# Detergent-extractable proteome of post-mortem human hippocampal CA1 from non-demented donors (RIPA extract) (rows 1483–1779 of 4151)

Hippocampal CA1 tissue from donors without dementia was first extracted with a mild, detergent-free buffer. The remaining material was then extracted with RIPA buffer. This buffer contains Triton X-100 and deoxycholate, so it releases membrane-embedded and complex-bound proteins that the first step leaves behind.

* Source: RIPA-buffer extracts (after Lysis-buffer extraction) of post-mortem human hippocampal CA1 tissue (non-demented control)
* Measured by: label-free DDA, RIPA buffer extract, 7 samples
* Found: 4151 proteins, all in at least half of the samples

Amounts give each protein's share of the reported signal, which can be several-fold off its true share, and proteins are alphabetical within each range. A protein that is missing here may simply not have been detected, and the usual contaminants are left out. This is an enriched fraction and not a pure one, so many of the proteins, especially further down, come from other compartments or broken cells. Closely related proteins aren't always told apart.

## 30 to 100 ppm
* Alanyl-tRNA editing protein Aarsd1 (AARSD1) [Q9BTE6]
* Abl interactor 1 (ABI1) [Q8IZP0]
* Actin-binding LIM protein 2 (ABLIM2) [Q6H8Q1]
* Isobutyryl-CoA dehydrogenase, mitochondrial (ACAD8) [Q9UKU7]
* Cytoplasmic aconitate hydratase (ACO1) [P21399]
* Low molecular weight phosphotyrosine protein phosphatase (ACP1) [P24666]
* Beta-centractin (ACTR1B) [P42025]
* Double-stranded RNA-specific adenosine deaminase (ADAR) [P55265]
* Acylglycerol kinase, mitochondrial (AGK) [Q53H12]
* Agrin (AGRN) [O00468]
* Acidic leucine-rich nuclear phosphoprotein 32 family member B (ANP32B) [Q92688]
* Annexin A7 (ANXA7) [P20073]
* AP-1 complex subunit beta-1 (AP1B1) [Q10567]
* AP-3 complex subunit delta-1 (AP3D1) [O14617]
* Apolipoprotein A-II (APOA2) [P02652]
* Apolipoprotein C-III (APOC3) [P02656]
* Actin-related protein 2/3 complex subunit 5 (ARPC5) [O15511]
* Plasma membrane calcium-transporting ATPase 3 (ATP2B3) [Q16720]
* ATP synthase F(0) complex subunit f, mitochondrial (ATP5MF) [P56134]
* Beta-1,4-glucuronyltransferase 1 (B4GAT1) [O43505]
* BAG family molecular chaperone regulator 1 (BAG1) [Q99933]
* Apoptosis regulator BAX (BAX) [Q07812]
* BolA-like protein 2 (BOLA2) [Q9H3K6]
* BSD domain-containing protein 1 (BSDC1) [Q9NW68]
* Complement component C9 (C9) [P02748]
* Carbonic anhydrase 14 (CA14) [Q9ULX7]
* Carbonic anhydrase 3 (CA3) [P07451]
* Voltage-dependent R-type calcium channel subunit alpha-1E (CACNA1E) [Q15878]
* Calcium-dependent secretion activator 1 (CADPS) [Q9ULU8]
* Calcium-binding and coiled-coil domain-containing protein 1 (CALCOCO1) [Q9P1Z2]
* Calcium/calmodulin-dependent protein kinase type II subunit delta (CAMK2D) [Q13557]
* Calcium/calmodulin-dependent protein kinase type IV (CAMK4) [Q16566]
* Calpain-1 catalytic subunit (CAPN1) [P07384]
* Caveolae-associated protein 4 (CAVIN4) [Q5BKX8]
* CDKN2A-interacting protein (CDKN2AIP) [Q9NXV6]
* Phosphatidate cytidylyltransferase 2 (CDS2) [O95674]
* Cell surface hyaluronidase CEMIP2 (CEMIP2) [Q9UHN6]
* Centrosomal protein of 170 kDa protein B (CEP170B) [Q9Y4F5]
* Liver carboxylesterase 1 (CES1) [P23141]
* Charged multivesicular body protein 1a (CHMP1A) [Q9HD42]
* Chloride intracellular channel protein 1 (CLIC1) [O00299]
* Chloride intracellular channel protein 4 (CLIC4) [Q9Y696]
* Clusterin-like protein 1 (CLUL1) [Q15846]
* Protein canopy homolog 3 (CNPY3) [Q9BT09]
* Cytochrome c oxidase subunit 6A1, mitochondrial (COX6A1) [P12074]
* Beta-crystallin A2 (CRYBA2) [P53672]
* Chondroitin sulfate proteoglycan 5 (CSPG5) [O95196]
* Cullin-3 (CUL3) [Q13618]
* Putative hydrolase DDAH2 (DDAH2) [O95865]
* 7-dehydrocholesterol reductase (DHCR7) [Q9UBM7]
* ATP-dependent RNA helicase DHX15 (DHX15) [O43143]
* Disco-interacting protein 2 homolog B (DIP2B) [Q9P265]
* Disks large homolog 3 (DLG3) [Q92796]
* DnaJ homolog subfamily C member 8 (DNAJC8) [O75937]
* Dipeptidyl peptidase 3 (DPP3) [Q9NY33]
* Dihydropyrimidine dehydrogenase [NADP(+)] (DPYD) [Q12882]
* D-aminoacyl-tRNA deacylase 1 (DTD1) [Q8TEA8]
* Deoxyuridine 5'-triphosphate nucleotidohydrolase, mitochondrial (DUT) [P33316]
* Elongation factor 1-alpha 1 (EEF1A1) [P68104]
* EF-hand domain-containing protein D2 (EFHD2) [Q96C19]
* Eukaryotic translation initiation factor 1 (EIF1) [P41567]
* Eukaryotic translation initiation factor 1A, X-chromosomal (EIF1AX) [P47813]
* Eukaryotic translation initiation factor 3 subunit A (EIF3A) [Q14152]
* Eukaryotic translation initiation factor 3 subunit B (EIF3B) [P55884]
* Elongin-B (ELOB) [Q15370]
* Echinoderm microtubule-associated protein-like 2 (EML2) [O95834]
* Protein 4.1 (EPB41) [P11171]
* Bifunctional epoxide hydrolase 2 (EPHX2) [P34913]
* Bifunctional glutamate/proline--tRNA ligase (EPRS1) [P07814]
* Epidermal growth factor receptor substrate 15 (EPS15) [P42566]
* Erlin-2 (ERLIN2) [O94905]
* Fatty acid-binding protein, liver (FABP1) [P07148]
* FAS-associated factor 1 (FAF1) [Q9UNN5]
* FAS-associated factor 2 (FAF2) [Q96CS3]
* Protein FAM114A2 (FAM114A2) [Q9NRY5]
* Adrenodoxin, mitochondrial (FDX1) [P10109]
* Galactokinase (GALK1) [P51570]
* N-acetylgalactosamine-6-sulfatase (GALNS) [P34059]
* Glycine cleavage system H protein, mitochondrial (GCSH) [P23434]
* ARF GTPase-activating protein GIT1 (GIT1) [Q9Y2X7]
* Glycerol kinase (GK) [P32189]
* Glyoxalase domain-containing protein 4 (GLOD4) [Q9HC38]
* Glutaredoxin-related protein 5, mitochondrial (GLRX5) [Q86SX6]
* Glycolipid transfer protein (GLTP) [Q9NZD2]
* Ganglioside GM2 activator (GM2A) [P17900]
* Guanine nucleotide-binding protein subunit alpha-11 (GNA11) [P29992]
* Guanine nucleotide-binding protein G(s) subunit alpha isoforms XLas (GNAS) [Q5JWF2]
* Guanine nucleotide-binding protein subunit beta-5 (GNB5) [O14775]
* Guanine nucleotide-binding protein G(I)/G(S)/G(O) subunit gamma-4 (GNG4) [P50150]
* Guanine nucleotide-binding protein G(I)/G(S)/G(O) subunit gamma-5 (GNG5) [P63218]
* Glycerol-3-phosphate dehydrogenase [NAD(+)], cytoplasmic (GPD1) [P21695]
* Glutamate receptor 1 (GRIA1) [P42261]
* Glutathione S-transferase Mu 2 (GSTM2) [P28161]
* Guanylate kinase (GUK1) [Q16774]
* Histone H3.3 (H3-3A) [P84243]
* Heme-binding protein 1 (HEBP1) [Q9NRV9]
* High mobility group protein HMG-I/HMG-Y (HMGA1) [P17096]
* High mobility group nucleosome-binding domain-containing protein 4 (HMGN4) [O00479]
* Heme oxygenase 2 (HMOX2) [P30519]
* Heterogeneous nuclear ribonucleoprotein U-like protein 2 (HNRNPUL2) [Q1KMD3]
* Heat shock protein beta-6 (HSPB6) [O14558]
* Hyccin 2 (HYCC2) [Q8IXS8]
* Insulin-degrading enzyme (IDE) [P14735]
* Isocitrate dehydrogenase [NAD] subunit beta, mitochondrial (IDH3B) [O43837]
* Isocitrate dehydrogenase [NAD] subunit gamma, mitochondrial (IDH3G) [P51553]
* Immunoglobulin kappa variable 3D-11 (IGKV3D-11) [A0A0A0MRZ8]
* Immunoglobulin lambda-like polypeptide 5 (IGLL5) [B9A064]
* Immunoglobulin superfamily member 1 (IGSF1) [Q8N6C5]
* Interleukin enhancer-binding factor 2 (ILF2) [Q12905]
* IST1 homolog (IST1) [P53990]
* Integrin alpha-1 (ITGA1) [P56199]
* Integrin alpha-6 (ITGA6) [P23229]
* Inter-alpha-trypsin inhibitor heavy chain H5 (ITIH5) [Q86UX2]
* Junctional adhesion molecule B (JAM2) [P57087]
* Voltage-gated potassium channel subunit beta-2 (KCNAB2) [Q13303]
* KH domain-containing, RNA-binding, signal transduction-associated protein 1 (KHDRBS1) [Q07666]
* Kinesin-1 heavy chain (KIF5B) [P33176]
* Kinesin light chain 1 (KLC1) [Q07866]
* Importin subunit beta-1 (KPNB1) [Q14974]
* Laminin subunit alpha-5 (LAMA5) [O15230]
* Glutathione S-transferase LANCL1 (LANCL1) [O43813]
* La-related protein 1 (LARP1) [Q6PKG0]
* Plastin-2 (LCP1) [P13796]
* Galectin-related protein (LGALSL) [Q3ZCW2]
* Leucine-rich repeat and immunoglobulin-like domain-containing nogo receptor-interacting protein 1 (LINGO1) [Q96FE5]
* Protein ERGIC-53 (LMAN1) [P49257]
* VIP36-like protein (LMAN2L) [Q9H0V9]
* Lysophosphatidylcholine acyltransferase 2 (LPCAT2) [Q7L5N7]
* Leucine-rich PPR motif-containing protein, mitochondrial (LRPPRC) [P42704]
* Leucine-rich repeat-containing protein 59 (LRRC59) [Q96AG4]
* U6 snRNA-associated Sm-like protein LSm6 (LSM6) [P62312]
* Leucine zipper transcription factor-like protein 1 (LZTFL1) [Q9NQ48]
* Mesencephalic astrocyte-derived neurotrophic factor (MANF) [P55145]
* Microtubule-associated protein 1 light chain 3 beta (MAP1LC3B) [Q9GZQ8]
* Serine/threonine-protein kinase MARK1 (MARK1) [Q9P0L2]
* [F-actin]-monooxygenase MICAL3 (MICAL3) [Q7RTP6]
* Malectin (MLEC) [Q14165]
* Mannosyl-oligosaccharide glucosidase (MOGS) [Q13724]
* Mitochondrial pyruvate carrier 1 (MPC1) [Q9Y5U8]
* Large ribosomal subunit protein mL43 (MRPL43) [Q8N983]
* Metallothionein-2 (MT2A) [P02795]
* Mitochondrial carrier homolog 1 (MTCH1) [Q9NZJ7]
* Microtubule cross-linking factor 3 (MTCL3) [Q5TF21]
* Mitochondrial transcription rescue factor 1 (MTRES1) [Q9P0P8]
* Protein MTSS 2 (MTSS2) [Q765P7]
* Musculoskeletal embryonic nuclear protein 1 (MUSTN1) [Q8IVN3]
* Unconventional myosin-Va (MYO5A) [Q9Y4I1]
* N-acetyl-D-glucosamine kinase (NAGK) [Q9UJ70]
* Nicotinamide phosphoribosyltransferase (NAMPT) [P43490]
* BOS complex subunit NCLN (NCLN) [Q969V3]
* NADH dehydrogenase [ubiquinone] 1 alpha subcomplex subunit 9, mitochondrial (NDUFA9) [Q16795]
* NADH dehydrogenase [ubiquinone] 1 beta subcomplex subunit 9 (NDUFB9) [Q9Y6M9]
* N-terminal EF-hand calcium-binding protein 2 (NECAB2) [Q7Z6G3]
* NFU1 iron-sulfur cluster scaffold homolog, mitochondrial (NFU1) [Q9UMS0]
* Nucleoside diphosphate kinase 3 (NME3) [Q13232]
* NPC intracellular cholesterol transporter 2 (NPC2) [P61916]
* Probable aminopeptidase NPEPL1 (NPEPL1) [Q8NDH3]
* 5'-nucleotidase (NT5E) [P21589]
* Numb-like protein (NUMBL) [Q9Y6R0]
* Noelin (OLFM1) [Q99784]
* Serine/threonine-protein kinase OSR1 (OXSR1) [O95747]
* Platelet-activating factor acetylhydrolase IB subunit alpha2 (PAFAH1B2) [P68402]
* Serine/threonine-protein kinase PAK 2 (PAK2) [Q13177]
* Serine/threonine-protein kinase PAK 3 (PAK3) [O75914]
* Protein PAXX (PAXX) [Q9BUH6]
* Propionyl-CoA carboxylase beta chain, mitochondrial (PCCB) [P05166]
* Phosducin (PDC) [P20941]
* Programmed cell death protein 10 (PDCD10) [Q9BUL8]
* Programmed cell death protein 4 (PDCD4) [Q53EL6]
* Rod cGMP-specific 3',5'-cyclic phosphodiesterase subunit alpha (PDE6A) [P16499]
* Protein disulfide-isomerase A6 (PDIA6) [Q15084]
* Platelet endothelial cell adhesion molecule (PECAM1) [P16284]
* Peroxisomal biogenesis factor 19 (PEX19) [P40855]
* Phosphoribosylformylglycinamidine synthase (PFAS) [O15067]
* ATP-dependent 6-phosphofructokinase, liver type (PFKL) [P17858]
* Glucose 1,6-bisphosphate synthase (PGM2L1) [Q6PCE3]
* Glycerol-3-phosphate phosphatase (PGP) [A6NDG6]
* PHD finger protein 24 (PHF24) [Q9UPV7]
* Phosphatidylinositol 5-phosphate 4-kinase type-2 alpha (PIP4K2A) [P48426]
* Phosphatidylinositol transfer protein alpha isoform (PITPNA) [Q00169]
* Phosphatidylinositol transfer protein beta isoform (PITPNB) [P48739]
* Phospholipid phosphatase 3 (PLPP3) [O14495]
* Phospholipid phosphatase-related protein type 4 (PLPPR4) [Q7Z2D5]
* Plexin-B1 (PLXNB1) [O43157]
* Podocalyxin-like protein 2 (PODXL2) [Q9NZ53]
* Peptidyl-prolyl cis-trans isomerase-like 1 (PPIL1) [Q9Y3C6]
* Periplakin (PPL) [O60437]
* Protein phosphatase 1 regulatory subunit 7 (PPP1R7) [Q15435]
* Neurabin-2 (PPP1R9B) [Q96SB3]
* Serine/threonine-protein phosphatase 2A catalytic subunit alpha isoform (PPP2CA) [P67775]
* Serine/threonine-protein phosphatase 2A catalytic subunit beta isoform (PPP2CB) [P62714]
* Serine/threonine-protein phosphatase 2A 55 kDa regulatory subunit B alpha isoform (PPP2R2A) [P63151]
* Palmitoyl-protein thioesterase 1 (PPT1) [P50897]
* cAMP-dependent protein kinase type II-alpha regulatory subunit (PRKAR2A) [P13861]
* cAMP-dependent protein kinase type II-beta regulatory subunit (PRKAR2B) [P31323]
* Protein arginine N-methyltransferase 5 (PRMT5) [O14744]
* Pre-mRNA-processing factor 19 (PRPF19) [Q9UMS4]
* Pre-mRNA-processing factor 6 (PRPF6) [O94906]
* 26S proteasome regulatory subunit 7 (PSMC2) [P35998]
* 26S proteasome non-ATPase regulatory subunit 13 (PSMD13) [Q9UNM6]
* 26S proteasome non-ATPase regulatory subunit 3 (PSMD3) [O43242]
* 26S proteasome non-ATPase regulatory subunit 4 (PSMD4) [P55036]
* Inactive tyrosine-protein kinase 7 (PTK7) [Q13308]
* Tyrosine-protein phosphatase non-receptor type 11 (PTPN11) [Q06124]
* KH domain-containing RNA-binding protein QKI (QKI) [Q96PU8]
* Ras-related protein Rab-21 (RAB21) [Q9UL25]
* Rab9 effector protein with kelch motifs (RABEPK) [Q7Z6M1]
* Small ribosomal subunit protein RACK1 (RACK1) [P63244]
* Ran-binding protein 3 (RANBP3) [Q9H6Z4]
* Rabenosyn-5 (RBSN) [Q9H1K0]
* Retinol dehydrogenase 11 (RDH11) [Q8TC12]
* Retinol dehydrogenase 5 (RDH5) [Q92781]
* Receptor expression-enhancing protein 2 (REEP2) [Q9BRK0]
* RalBP1-associated Eps domain-containing protein 2 (REPS2) [Q8NFH8]
* Reticulophagy regulator 2 (RETREG2) [Q8NC44]
* RNA-binding protein RO60 (RO60) [P10155]
* Rabphilin-3A (RPH3A) [Q9Y2J0]
* Large ribosomal subunit protein eL13 (RPL13) [P26373]
* Large ribosomal subunit protein eL19 (RPL19) [P84098]
* Large ribosomal subunit protein uL23 (RPL23A) [P62750]
* Large ribosomal subunit protein eL34 (RPL34) [P49207]
* Large ribosomal subunit protein uL18 (RPL5) [P46777]
* Large ribosomal subunit protein uL2 (RPL8) [P62917]
* Small ribosomal subunit protein uS3 (RPS3) [P23396]
* Small ribosomal subunit protein eS1 (RPS3A) [P61247]
* Retbindin (RTBDN) [Q9BSG5]
* Protein S100-A8 (S100A8) [P05109]
* Serum amyloid A-1 protein (SAA1) [P0DJI8]
* Ribosome maturation protein SBDS (SBDS) [Q9Y3A5]
* Saccharopine dehydrogenase-like oxidoreductase (SCCPDH) [Q8NBX0]
* Protein SCO1 homolog, mitochondrial (SCO1) [O75880]
* Secernin-2 (SCRN2) [Q96FV2]
* Secernin-3 (SCRN3) [Q0VDG4]
* Syndecan-4 (SDC4) [P31431]
* SEC14-like protein 2 (SEC14L2) [O76054]
* Septin-6 (SEPTIN6) [Q14141]
* Plasma protease C1 inhibitor (SERPING1) [P05155]
* Splicing factor 1 (SF1) [Q15637]
* SH3 domain-binding glutamic acid-rich-like protein 2 (SH3BGRL2) [Q9UJC5]
* SH3 and multiple ankyrin repeat domains protein 3 (SHANK3) [Q9BYB0]
* Shiftless antiviral inhibitor of ribosomal frameshifting protein (SHFL) [Q9NUL5]
* Sialate O-acetylesterase (SIAE) [Q9HAT2]
* Superkiller complex protein 8 (SKIC8) [Q9GZS3]
* Solute carrier family 12 member 5 (SLC12A5) [Q9H2X9]
* Urea transporter 1 (SLC14A1) [Q13336]
* Neutral amino acid transporter A (SLC1A4) [P43007]
* Tricarboxylate transport protein, mitochondrial (SLC25A1) [P53007]
* Long-chain fatty acid transport protein 1 (SLC27A1) [Q6PCB7]
* Sodium-driven chloride bicarbonate exchanger (SLC4A10) [Q6U841]
* SRA stem-loop-interacting RNA-binding protein, mitochondrial (SLIRP) [Q9GZT3]
* Structural maintenance of chromosomes protein 1A (SMC1A) [Q14683]
* Small integral membrane protein 13 (SMIM13) [P0DJ93]
* Synaptosomal-associated protein 23 (SNAP23) [O00161]
* Synaptosomal-associated protein 29 (SNAP29) [O95721]
* Small nuclear ribonucleoprotein Sm D3 (SNRPD3) [P62318]
* NHP2-like protein 1 (SNU13) [P55769]
* Osteopontin (SPP1) [P10451]
* Signal recognition particle 14 kDa protein (SRP14) [P37108]
* Signal recognition particle 9 kDa protein (SRP9) [P49458]
* Serine/arginine-rich splicing factor 2 (SRSF2) [Q01130]
* Stromal interaction molecule 1 (STIM1) [Q13586]
* Syntaxin-8 (STX8) [Q9UNK0]
* Activated RNA polymerase II transcriptional coactivator p15 (SUB1) [P53999]
* Succinate--CoA ligase [ADP-forming] subunit beta, mitochondrial (SUCLA2) [Q9P2R7]
* Succinate--CoA ligase [ADP/GDP-forming] subunit alpha, mitochondrial (SUCLG1) [P53597]
* Protein SGT1 homolog (SUGT1) [Q9Y2Z0]
* Inactive C-alpha-formylglycine-generating enzyme 2 (SUMF2) [Q8NBJ7]
* Sulfite oxidase, mitochondrial (SUOX) [P51687]
* Synaptogyrin-3 (SYNGR3) [O43761]
* TBC1 domain family member 10B (TBC1D10B) [Q4KMP7]
* Transcription elongation factor A protein 1 (TCEA1) [P23193]
* Transcription elongation factor A protein-like 6 (TCEAL6) [Q6IPX3]
* Trans-Golgi network integral membrane protein 2 (TGOLN2) [O43493]
* Mitochondrial import inner membrane translocase subunit Tim8 A (TIMM8A) [O60220]
* Transmembrane 9 superfamily member 3 (TM9SF3) [Q9HD45]
* Transmembrane emp24 domain-containing protein 10 (TMED10) [P49755]
* Transmembrane emp24 domain-containing protein 9 (TMED9) [Q9BVK6]
* Transmembrane protein 65 (TMEM65) [Q6PI78]
* Tensin-1 (TNS1) [Q9HBL0]
* Tropomyosin beta chain (TPM2) [P07951]
* Trafficking protein particle complex subunit 4 (TRAPPC4) [Q9Y296]
* Pre-rRNA-processing protein TSR2 homolog (TSR2) [Q969E8]
* Transthyretin (TTR) [P02766]
* Tubulin beta-4B chain (TUBB4B) [P68371]
* Thioredoxin-like protein 1 (TXNL1) [O43396]
* Splicing factor U2AF 65 kDa subunit (U2AF2) [P26368]
* (E3-independent) E2 ubiquitin-conjugating enzyme (UBE2O) [Q9C0C9]
* UBX domain-containing protein 7 (UBXN7) [O94888]
* Cytochrome b-c1 complex subunit 8 (UQCRQ) [O14949]
* Ubiquitin carboxyl-terminal hydrolase 14 (USP14) [P54578]
* Ubiquitin carboxyl-terminal hydrolase 7 (USP7) [Q93009]
* Vesicle-associated membrane protein 3 (VAMP3) [Q15836]
* WD repeat-containing protein 5 (WDR5) [P61964]
* Exportin-1 (XPO1) [O14980]
* X-ray repair cross-complementing protein 6 (XRCC6) [P12956]
* Tyrosine--tRNA ligase, cytoplasmic (YARS1) [P54577]
* Y-box-binding protein 1 (YBX1) [P67809]